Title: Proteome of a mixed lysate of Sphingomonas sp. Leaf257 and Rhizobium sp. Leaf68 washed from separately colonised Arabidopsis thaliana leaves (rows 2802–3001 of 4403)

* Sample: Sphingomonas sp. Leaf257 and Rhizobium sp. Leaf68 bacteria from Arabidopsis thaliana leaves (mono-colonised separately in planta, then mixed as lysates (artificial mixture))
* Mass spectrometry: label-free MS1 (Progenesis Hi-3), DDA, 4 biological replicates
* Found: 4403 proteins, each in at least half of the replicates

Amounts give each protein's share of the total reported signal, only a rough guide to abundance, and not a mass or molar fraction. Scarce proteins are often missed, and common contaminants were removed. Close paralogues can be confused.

* 1736231.3.peg.173 Ribosome LSU-associated GTP-binding protein HflX from Rhizobium sp. Leaf68	17 ppm
* 1736309.3.peg.2838 SAM-dependent methyltransferase from Sphingomonas sp. Leaf257	17 ppm
* 1736231.3.peg.1724 Transcriptional regulator, LysR family from Rhizobium sp. Leaf68	17 ppm
* 1736309.3.peg.1233 hypothetical protein from Sphingomonas sp. Leaf257	16 ppm
* 1736309.3.peg.4124 Glutathione S-transferase (EC 2.5.1.18) from Sphingomonas sp. Leaf257	16 ppm
* 1736309.3.peg.3869 Transcriptional regulator, LysR family from Sphingomonas sp. Leaf257	16 ppm
* 1736231.3.peg.1444 Lysophospholipase L2 (EC 3.1.1.5) from Rhizobium sp. Leaf68	16 ppm
* 1736309.3.peg.1528 Mobile element protein from Sphingomonas sp. Leaf257	16 ppm
* 1736309.3.peg.400 Imidazole glycerol phosphate synthase amidotransferase subunit HisH from Sphingomonas sp. Leaf257	16 ppm
* 1736309.3.peg.3042 L-malyl-CoA/beta-methylmalyl-CoA lyase from Sphingomonas sp. Leaf257	16 ppm
* 1736309.3.peg.2407 Phosphoribosylanthranilate isomerase (EC 5.3.1.24) from Sphingomonas sp. Leaf257	16 ppm
* 1736231.3.peg.3871 Aerobic cobaltochelatase CobN subunit (EC 6.6.1.2) from Rhizobium sp. Leaf68	16 ppm
* 1736309.3.peg.4196 1-deoxy-D-xylulose 5-phosphate synthase (EC 2.2.1.7) from Sphingomonas sp. Leaf257	16 ppm
* 1736231.3.peg.1524 Luciferase-like monooxygenase YhbW from Rhizobium sp. Leaf68	16 ppm
* 1736231.3.peg.548 Lipopolysaccharide export system permease protein LptG from Rhizobium sp. Leaf68	16 ppm
* 1736231.3.peg.352 Uncharacterized protein SMc02112 from Rhizobium sp. Leaf68	16 ppm
* 1736231.3.peg.692 Uncharacterized chaperone protein YegD from Rhizobium sp. Leaf68	16 ppm
* 1736309.3.peg.1077 hypothetical protein from Sphingomonas sp. Leaf257	16 ppm
* 1736231.3.peg.3703 Succinate dehydrogenase hydrophobic membrane anchor protein from Rhizobium sp. Leaf68	16 ppm
* 1736231.3.peg.1249 Manganese ABC transporter, periplasmic-binding protein SitA from Rhizobium sp. Leaf68	16 ppm
* 1736231.3.peg.4238 Cytidylate kinase (EC 2.7.4.25) from Rhizobium sp. Leaf68	16 ppm
* 1736231.3.peg.3916 Intracellular PHB depolymerase from Rhizobium sp. Leaf68	16 ppm
* 1736309.3.peg.2371 Exopolyphosphatase (EC 3.6.1.11) from Sphingomonas sp. Leaf257	16 ppm
* 1736231.3.peg.56 NAD(P)H-hydrate epimerase (EC 5.1.99.6) / ADP-dependent (S)-NAD(P)H-hydrate dehydratase (EC 4.2.1.136) from Rhizobium sp. Leaf68	16 ppm
* 1736231.3.peg.1599 Chromosome segregation ATPases from Rhizobium sp. Leaf68	16 ppm
* 1736309.3.peg.2831 Protein PhnA from Sphingomonas sp. Leaf257	16 ppm
* 1736309.3.peg.2398 Glycosyltransferase from Sphingomonas sp. Leaf257	16 ppm
* 1736309.3.peg.66 Serine/threonine protein phosphatase (EC 3.1.3.16) from Sphingomonas sp. Leaf257	16 ppm
* 1736231.3.peg.4574 dNTP triphosphohydrolase, broad substrate specificity from Rhizobium sp. Leaf68	16 ppm
* 1736309.3.peg.3629 UPF0301 protein YqgE from Sphingomonas sp. Leaf257	16 ppm
* 1736309.3.peg.795 D-2-hydroxyglutarate dehydrogenase (EC 1.1.99.2) from Sphingomonas sp. Leaf257	16 ppm
* 1736309.3.peg.3662 Cyclic pyranopterin monophosphate synthase (EC 4.6.1.17) from Sphingomonas sp. Leaf257	16 ppm
* 1736309.3.peg.1259 hypothetical protein from Sphingomonas sp. Leaf257	16 ppm
* 1736231.3.peg.3816 N-acetylglutamate kinase (EC 2.7.2.8) from Rhizobium sp. Leaf68	16 ppm
* 1736309.3.peg.2201 Glycosyl transferase, group 1 from Sphingomonas sp. Leaf257	16 ppm
* 1736309.3.peg.2500 5'-methylthioadenosine phosphorylase (EC 2.4.2.28) from Sphingomonas sp. Leaf257	16 ppm
* 1736231.3.peg.2704 from Rhizobium sp. Leaf68	16 ppm
* 1736309.3.peg.1539 L-lactate dehydrogenase (EC 1.1.1.27) from Sphingomonas sp. Leaf257	16 ppm
* 1736309.3.peg.755 Dolichol-phosphate mannosyltransferase (EC 2.4.1.83) homolog from Sphingomonas sp. Leaf257	16 ppm
* 1736309.3.peg.724 Histone acetyltransferase HPA2 and related acetyltransferases from Sphingomonas sp. Leaf257	16 ppm
* 1736309.3.peg.2472 Phosphate regulon sensor protein PhoR (SphS) (EC 2.7.13.3) from Sphingomonas sp. Leaf257	16 ppm
* 1736231.3.peg.920 RNA binding methyltransferase FtsJ like from Rhizobium sp. Leaf68	16 ppm
* 1736231.3.peg.2242 ABC transporter, substrate-binding protein (cluster 5, nickel/peptides/opines) from Rhizobium sp. Leaf68	16 ppm
* 1736231.3.peg.2072 Acyl-CoA hydrolase (EC 3.1.2.20) from Rhizobium sp. Leaf68	16 ppm
* 1736231.3.peg.4502 hypothetical protein from Rhizobium sp. Leaf68	16 ppm
* 1736231.3.peg.2751 5-keto-D-gluconate 5-reductase (EC 1.1.1.69) from Rhizobium sp. Leaf68	16 ppm
* 1736231.3.peg.4383 Hypoxanthine-guanine phosphoribosyltransferase (EC 2.4.2.8) from Rhizobium sp. Leaf68	16 ppm
* 1736309.3.peg.4257 Glycerol kinase (EC 2.7.1.30) from Sphingomonas sp. Leaf257	16 ppm
* 1736309.3.peg.1199 Uncharacterized cysteine-rich DUF326 protein bsYhjQ/STM1261 from Sphingomonas sp. Leaf257	16 ppm
* 1736309.3.peg.2549 Pass1-related protein from Sphingomonas sp. Leaf257	16 ppm
* 1736309.3.peg.1175 Lead, cadmium, zinc and mercury transporting ATPase (EC 3.6.3.3) (EC 3.6.3.5) from Sphingomonas sp. Leaf257	16 ppm
* 1736231.3.peg.1743 Maltodextrin glucosidase (EC 3.2.1.20) from Rhizobium sp. Leaf68	16 ppm
* 1736309.3.peg.4059 Transcriptional regulator, LacI family from Sphingomonas sp. Leaf257	16 ppm
* 1736231.3.peg.2363 hypothetical protein from Rhizobium sp. Leaf68	16 ppm
* 1736309.3.peg.53 SSU ribosomal protein S20p from Sphingomonas sp. Leaf257	16 ppm
* 1736309.3.peg.505 Bll4295 protein from Sphingomonas sp. Leaf257	16 ppm
* 1736309.3.peg.1105 hypothetical protein from Sphingomonas sp. Leaf257	16 ppm
* 1736309.3.peg.4012 alpha-xylosidase (EC 3.2.1.177) from Sphingomonas sp. Leaf257	15 ppm
* 1736231.3.peg.3487 Periplasmic alpha-galactoside-binding protein precursor from Rhizobium sp. Leaf68	15 ppm
* 1736231.3.peg.4506 3-methylmercaptopropionyl-CoA dehydrogenase (DmdC) from Rhizobium sp. Leaf68	15 ppm
* 1736309.3.peg.3008 hypothetical protein from Sphingomonas sp. Leaf257	15 ppm
* 1736309.3.peg.1792 hypothetical protein from Sphingomonas sp. Leaf257	15 ppm
* 1736231.3.peg.3656 Mll3258 protein from Rhizobium sp. Leaf68	15 ppm
* 1736231.3.peg.460 Polysaccharide export protein from Rhizobium sp. Leaf68	15 ppm
* 1736231.3.peg.1932 hypothetical protein from Rhizobium sp. Leaf68	15 ppm
* 1736309.3.peg.3363 Arginine N-succinyltransferase (EC 2.3.1.109) from Sphingomonas sp. Leaf257	15 ppm
* 1736231.3.peg.2627 Methyl-accepting chemotaxis sensor/transducer protein from Rhizobium sp. Leaf68	15 ppm
* 1736231.3.peg.1291 Oxidoreductase, short-chain dehydrogenase/reductase family from Rhizobium sp. Leaf68	15 ppm
* 1736231.3.peg.2034 RecD-like DNA helicase Atu2026 from Rhizobium sp. Leaf68	15 ppm
* 1736309.3.peg.194 Glutamate 5-kinase (EC 2.7.2.11) / RNA-binding C-terminal domain PUA from Sphingomonas sp. Leaf257	15 ppm
* 1736309.3.peg.2776 NAD(P) transhydrogenase subunit beta (EC 1.6.1.2) from Sphingomonas sp. Leaf257	15 ppm
* 1736231.3.peg.932 D-2-hydroxyglutarate dehydrogenase (EC 1.1.99.2) from Rhizobium sp. Leaf68	15 ppm
* 1736309.3.peg.1256 Phosphoribosyl-AMP cyclohydrolase (EC 3.5.4.19) from Sphingomonas sp. Leaf257	15 ppm
* 1736309.3.peg.89 alpha-galactosidase (EC 3.2.1.22) from Sphingomonas sp. Leaf257	15 ppm
* 1736231.3.peg.2486 Aerobic glycerol-3-phosphate dehydrogenase (EC 1.1.5.3) from Rhizobium sp. Leaf68	15 ppm
* 1736309.3.peg.182 Inositol-1-phosphate synthase (EC 5.5.1.4) from Sphingomonas sp. Leaf257	15 ppm
* 1736309.3.peg.42 Glutathione S-transferase (EC 2.5.1.18) from Sphingomonas sp. Leaf257	15 ppm
* 1736231.3.peg.2806 Catalase-like heme-binding protein from Rhizobium sp. Leaf68	15 ppm
* 1736309.3.peg.422 Ribonuclease III (EC 3.1.26.3) from Sphingomonas sp. Leaf257	15 ppm
* 1736231.3.peg.3492 Ribonucleotide reductase of class Ib (aerobic), beta subunit (EC 1.17.4.1) from Rhizobium sp. Leaf68	15 ppm
* 1736309.3.peg.3610 hypothetical protein from Sphingomonas sp. Leaf257	15 ppm
* 1736231.3.peg.777 Intracellular protease from Rhizobium sp. Leaf68	15 ppm
* 1736231.3.peg.850 Malate:quinone oxidoreductase (EC 1.1.5.4) from Rhizobium sp. Leaf68	15 ppm
* 1736231.3.peg.2140 Uncharacterized MFS-type transporter STM0356 from Rhizobium sp. Leaf68	15 ppm
* 1736231.3.peg.730 Rhodanese-related sulfurtransferase from Rhizobium sp. Leaf68	15 ppm
* 1736231.3.peg.2703 Acyl-CoA dehydrogenase, short-chain specific (EC 1.3.8.1) from Rhizobium sp. Leaf68	15 ppm
* 1736309.3.peg.1743 hypothetical protein from Sphingomonas sp. Leaf257	15 ppm
* 1736231.3.peg.657 hypothetical protein from Rhizobium sp. Leaf68	15 ppm
* 1736231.3.peg.4472 Chemotaxis response regulator protein-glutamate methylesterase CheB (EC 3.1.1.61) from Rhizobium sp. Leaf68	15 ppm
* 1736231.3.peg.1988 Ribosomal protein L11 methyltransferase from Rhizobium sp. Leaf68	15 ppm
* 1736309.3.peg.2976 Polyhydroxyalkanoic acid synthase from Sphingomonas sp. Leaf257	15 ppm
* 1736231.3.peg.1929 FIG00986216: hypothetical protein from Rhizobium sp. Leaf68	15 ppm
* 1736309.3.peg.3659 Anthranilate synthase, amidotransferase component (EC 4.1.3.27) @ Para-aminobenzoate synthase, amidotransferase component (EC 2.6.1.85) from Sphingomonas sp. Leaf257	15 ppm
* 1736231.3.peg.2688 Hydrolase of unknown specificity RsbQ, part of a novel from Rhizobium sp. Leaf68	15 ppm
* 1736231.3.peg.4063 dTDP-4-dehydrorhamnose 3,5-epimerase (EC 5.1.3.13) from Rhizobium sp. Leaf68	15 ppm
* 1736309.3.peg.3540 hypothetical protein from Sphingomonas sp. Leaf257	15 ppm
* 1736309.3.peg.3407 hypothetical protein from Sphingomonas sp. Leaf257	15 ppm
* 1736309.3.peg.2369 DnaA inactivator Hda (shorter homolog of DnaA) from Sphingomonas sp. Leaf257	15 ppm
* 1736231.3.peg.3398 Plasmid replication protein RepB from Rhizobium sp. Leaf68	15 ppm
* 1736309.3.peg.2714 NAD(FAD)-utilizing dehydrogenase, sll0175 homolog from Sphingomonas sp. Leaf257	15 ppm
* 1736309.3.peg.2823 hypothetical protein from Sphingomonas sp. Leaf257	15 ppm
* 1736231.3.peg.4101 Methyl-accepting chemotaxis protein from Rhizobium sp. Leaf68	15 ppm
* 1736309.3.peg.1927 Transcriptional regulator, LysR family from Sphingomonas sp. Leaf257	15 ppm
* 1736231.3.peg.3282 Pyrophosphate-energized proton pump (EC 3.6.1.1) from Rhizobium sp. Leaf68	15 ppm
* 1736231.3.peg.988 3-deoxy-D-manno-octulosonic acid transferase (EC 2.4.99.12)(EC 2.4.99.13) from Rhizobium sp. Leaf68	15 ppm
* 1736309.3.peg.3346 Putative glycosyl hydrolase of unknown function (DUF1680) from Sphingomonas sp. Leaf257	15 ppm
* 1736309.3.peg.2059 Uncharacterized membrane-anchored protein from Sphingomonas sp. Leaf257	15 ppm
* 1736309.3.peg.2858 hypothetical protein from Sphingomonas sp. Leaf257	15 ppm
* 1736231.3.peg.2478 Ribonucleotide reductase of class II (coenzyme B12-dependent) (EC 1.17.4.1) from Rhizobium sp. Leaf68	14 ppm
* 1736231.3.peg.3210 NLP/P60 family lipoprotein SMc02827 from Rhizobium sp. Leaf68	14 ppm
* 1736309.3.peg.364 Spacial regulator of FtsZ polymerization, MipZ from Sphingomonas sp. Leaf257	14 ppm
* 1736231.3.peg.4527 Glycerol-3-phosphate ABC transporter, ATP-binding protein UgpC (TC 3.A.1.1.3) from Rhizobium sp. Leaf68	14 ppm
* 1736231.3.peg.2558 hypothetical protein from Rhizobium sp. Leaf68	14 ppm
* 1736309.3.peg.1110 Multidomain signal transduction protein including CheB-like methylesterase, CheR-like methyltransferase and BaeS-like histidine kinase from Sphingomonas sp. Leaf257	14 ppm
* 1736231.3.peg.1516 FIG035060: hypothetical protein from Rhizobium sp. Leaf68	14 ppm
* 1736231.3.peg.167 Sulfite reductase from Rhizobium sp. Leaf68	14 ppm
* 1736309.3.peg.2550 Tryptophan halogenase from Sphingomonas sp. Leaf257	14 ppm
* 1736231.3.peg.1326 hypothetical protein from Rhizobium sp. Leaf68	14 ppm
* 1736231.3.peg.3474 Glycerol-3-phosphate ABC transporter, ATP-binding protein UgpC (TC 3.A.1.1.3) from Rhizobium sp. Leaf68	14 ppm
* 1736231.3.peg.136 DNA polymerase III delta prime subunit (EC 2.7.7.7) from Rhizobium sp. Leaf68	14 ppm
* 1736231.3.peg.676 ABC transporter, ATP-binding protein (cluster 3, basic aa/glutamine/opines) from Rhizobium sp. Leaf68	14 ppm
* 1736231.3.peg.4392 L-cystine ABC transporter, ATP-binding protein TcyC from Rhizobium sp. Leaf68	14 ppm
* 1736231.3.peg.2022 Phosphoserine phosphatase (EC 3.1.3.3) from Rhizobium sp. Leaf68	14 ppm
* 1736231.3.peg.3016 Methionyl-tRNA formyltransferase (EC 2.1.2.9) from Rhizobium sp. Leaf68	14 ppm
* 1736231.3.peg.598 ADP-ribose pyrophosphatase (EC 3.6.1.13) from Rhizobium sp. Leaf68	14 ppm
* 1736231.3.peg.3814 L-malyl-CoA/beta-methylmalyl-CoA lyase from Rhizobium sp. Leaf68	14 ppm
* 1736309.3.peg.972 hypothetical protein from Sphingomonas sp. Leaf257	14 ppm
* 1736309.3.peg.787 Dihydrolipoamide acyltransferase component of branched-chain alpha-keto acid dehydrogenase complex (EC 2.3.1.168) from Sphingomonas sp. Leaf257	14 ppm
* 1736231.3.peg.955 Molybdenum cofactor biosynthesis protein MoaB from Rhizobium sp. Leaf68	14 ppm
* 1736231.3.peg.999 FMN adenylyltransferase (EC 2.7.7.2) / Riboflavin kinase (EC 2.7.1.26) from Rhizobium sp. Leaf68	14 ppm
* 1736309.3.peg.3393 hypothetical protein from Sphingomonas sp. Leaf257	14 ppm
* 1736231.3.peg.4396 Cation transport protein ChaC from Rhizobium sp. Leaf68	14 ppm
* 1736309.3.peg.888 Peptidase from Sphingomonas sp. Leaf257	14 ppm
* 1736309.3.peg.1761 2-dehydro-3-deoxyphosphogalactonate aldolase (EC 4.1.2.21) from Sphingomonas sp. Leaf257	14 ppm
* 1736309.3.peg.1946 Methylcrotonyl-CoA carboxylase carboxyl transferase subunit (EC 6.4.1.4) from Sphingomonas sp. Leaf257	14 ppm
* 1736309.3.peg.3832 Cytochrome oxidase biogenesis protein Cox11-CtaG, copper delivery to Cox1 from Sphingomonas sp. Leaf257	14 ppm
* 1736309.3.peg.3361 hypothetical protein from Sphingomonas sp. Leaf257	14 ppm
* 1736231.3.peg.3669 1-deoxy-D-xylulose 5-phosphate reductoisomerase (EC 1.1.1.267) from Rhizobium sp. Leaf68	14 ppm
* 1736309.3.peg.2728 Peptidyl-prolyl cis-trans isomerase (EC 5.2.1.8) from Sphingomonas sp. Leaf257	14 ppm
* 1736231.3.peg.3429 Mannonate dehydratase (EC 4.2.1.8) from Rhizobium sp. Leaf68	14 ppm
* 1736309.3.peg.2571 Pyridoxal-5'-phosphate-dependent enzyme beta superfamily (fold type II) from Sphingomonas sp. Leaf257	14 ppm
* 1736231.3.peg.2305 D-3-phosphoglycerate dehydrogenase (EC 1.1.1.95) from Rhizobium sp. Leaf68	14 ppm
* 1736309.3.peg.2615 protein of unknown function DUF218 from Sphingomonas sp. Leaf257	14 ppm
* 1736309.3.peg.1078 Endo-1,4-beta-xylanase (EC 3.2.1.8) from Sphingomonas sp. Leaf257	14 ppm
* 1736231.3.peg.2249 hypothetical protein from Rhizobium sp. Leaf68	14 ppm
* 1736231.3.peg.4604 Amine oxidase, flavin-containing from Rhizobium sp. Leaf68	14 ppm
* 1736231.3.peg.945 3-phosphoshikimate 1-carboxyvinyltransferase (EC 2.5.1.19) from Rhizobium sp. Leaf68	14 ppm
* 1736309.3.peg.3461 hypothetical protein from Sphingomonas sp. Leaf257	14 ppm
* 1736309.3.peg.1508 Trehalose-6-phosphate phosphatase (EC 3.1.3.12) from Sphingomonas sp. Leaf257	14 ppm
* 1736231.3.peg.4450 hypothetical protein from Rhizobium sp. Leaf68	14 ppm
* 1736231.3.peg.2350 Oligopeptide transport ATP-binding protein @ Glutathione ABC transporter, ATP-binding protein GsiA from Rhizobium sp. Leaf68	14 ppm
* 1736309.3.peg.1705 hypothetical protein from Sphingomonas sp. Leaf257	14 ppm
* 1736231.3.peg.2247 Nucleoside-diphosphate-sugar epimerases from Rhizobium sp. Leaf68	14 ppm
* 1736231.3.peg.402 Polar-differentiation response regulator DivK from Rhizobium sp. Leaf68	14 ppm
* 1736309.3.peg.177 RNA polymerase sigma-70 factor from Sphingomonas sp. Leaf257	14 ppm
* 1736231.3.peg.1878 YpfJ protein, zinc metalloprotease superfamily from Rhizobium sp. Leaf68	14 ppm
* 1736309.3.peg.2065 hypothetical protein from Sphingomonas sp. Leaf257	14 ppm
* 1736309.3.peg.785 Branched-chain alpha-keto acid dehydrogenase, E1 component, alpha subunit (EC 1.2.4.4) from Sphingomonas sp. Leaf257	14 ppm
* 1736309.3.peg.2264 hypothetical protein from Sphingomonas sp. Leaf257	14 ppm
* 1736309.3.peg.859 Glutathione S-transferase from Sphingomonas sp. Leaf257	14 ppm
* 1736231.3.peg.1830 SAM-dependent methyltransferase, MidA from Rhizobium sp. Leaf68	14 ppm
* 1736309.3.peg.1995 4-hydroxy-3-methylbut-2-enyl diphosphate reductase (EC 1.17.7.4) from Sphingomonas sp. Leaf257	14 ppm
* 1736231.3.peg.384 Protein PhnA from Rhizobium sp. Leaf68	14 ppm
* 1736231.3.peg.3052 Lipopolysaccharide ABC transporter, ATP-binding protein LptB from Rhizobium sp. Leaf68	14 ppm
* 1736231.3.peg.3215 Imidazolonepropionase (EC 3.5.2.7) from Rhizobium sp. Leaf68	14 ppm
* 1736309.3.peg.1271 UPF0246 protein YaaA from Sphingomonas sp. Leaf257	14 ppm
* 1736231.3.peg.629 Methyltransferase, FkbM family from Rhizobium sp. Leaf68	14 ppm
* 1736231.3.peg.2555 Cytoplasmic copper homeostasis protein CutC from Rhizobium sp. Leaf68	13 ppm
* 1736309.3.peg.1661 alpha-galactosidase (EC 3.2.1.22) from Sphingomonas sp. Leaf257	13 ppm
* 1736309.3.peg.1576 hypothetical protein from Sphingomonas sp. Leaf257	13 ppm
* 1736231.3.peg.2571 hypothetical protein from Rhizobium sp. Leaf68	13 ppm
* 1736231.3.peg.873 Bll5268 protein from Rhizobium sp. Leaf68	13 ppm
* 1736231.3.peg.3023 tRNA (guanine(46)-N(7))-methyltransferase (EC 2.1.1.33) from Rhizobium sp. Leaf68	13 ppm
* 1736231.3.peg.4187 FOG: PAS/PAC domain from Rhizobium sp. Leaf68	13 ppm
* 1736231.3.peg.3368 ABC transporter, ATP-binding protein (cluster 5, nickel/peptides/opines) from Rhizobium sp. Leaf68	13 ppm
* 1736231.3.peg.4455 Domain of unknown function / LuxR family DNA-binding domain from Rhizobium sp. Leaf68	13 ppm
* 1736309.3.peg.2938 23S rRNA (uridine(2552)-2'-O)-methyltransferase (EC 2.1.1.166) from Sphingomonas sp. Leaf257	13 ppm
* 1736231.3.peg.3903 Maf-like protein from Rhizobium sp. Leaf68	13 ppm
* 1736309.3.peg.2180 hypothetical protein from Sphingomonas sp. Leaf257	13 ppm
* 1736309.3.peg.2839 hypothetical protein from Sphingomonas sp. Leaf257	13 ppm
* 1736309.3.peg.1184 CzcABC family efflux RND transporter, membrane fusion protein from Sphingomonas sp. Leaf257	13 ppm
* 1736309.3.peg.2404 hypothetical protein from Sphingomonas sp. Leaf257	13 ppm
* 1736309.3.peg.910 FIG00003370: Multicopper polyphenol oxidase from Sphingomonas sp. Leaf257	13 ppm
* 1736309.3.peg.3651 Ribosomal protein S12p Asp88 (E. coli) methylthiotransferase (EC 2.8.4.4) from Sphingomonas sp. Leaf257	13 ppm
* 1736231.3.peg.4279 N-acetylmuramic acid ABC transporter, substrate-binding protein from Rhizobium sp. Leaf68	13 ppm
* 1736309.3.peg.1125 hypothetical protein from Sphingomonas sp. Leaf257	13 ppm
* 1736309.3.peg.2967 Transcriptional regulator PA2737, MerR family from Sphingomonas sp. Leaf257	13 ppm
* 1736309.3.peg.2340 Recombination protein RecR from Sphingomonas sp. Leaf257	13 ppm
* 1736309.3.peg.1767 Two-component transcriptional response regulator SMc02366, LuxR family from Sphingomonas sp. Leaf257	13 ppm
* 1736231.3.peg.4199 hypothetical protein from Rhizobium sp. Leaf68	13 ppm
* 1736309.3.peg.2345 Sensor histidine kinase ChvG (EC 2.7.3.-) from Sphingomonas sp. Leaf257	13 ppm
* 1736309.3.peg.2066 putative transcriptional regulators, CopG/Arc/MetJ family from Sphingomonas sp. Leaf257	13 ppm
* 1736231.3.peg.3159 Phosphopantothenoylcysteine decarboxylase (EC 4.1.1.36) / Phosphopantothenoylcysteine synthetase (EC 6.3.2.5) from Rhizobium sp. Leaf68	13 ppm
* 1736309.3.peg.2959 Para-aminobenzoate synthase, aminase component (EC 2.6.1.85) / Aminodeoxychorismate lyase (EC 4.1.3.38) from Sphingomonas sp. Leaf257	13 ppm
* 1736231.3.peg.1632 hypothetical protein from Rhizobium sp. Leaf68	13 ppm
* 1736309.3.peg.2384 Nitrogen regulation protein NtrY (EC 2.7.3.-) from Sphingomonas sp. Leaf257	13 ppm
* 1736231.3.peg.1342 from Rhizobium sp. Leaf68	13 ppm
* 1736309.3.peg.227 Mlr0480 protein from Sphingomonas sp. Leaf257	13 ppm
* 1736231.3.peg.685 Electron transfer flavoprotein-ubiquinone oxidoreductase (EC 1.5.5.1) from Rhizobium sp. Leaf68	13 ppm
* 1736309.3.peg.2874 hypothetical protein from Sphingomonas sp. Leaf257	13 ppm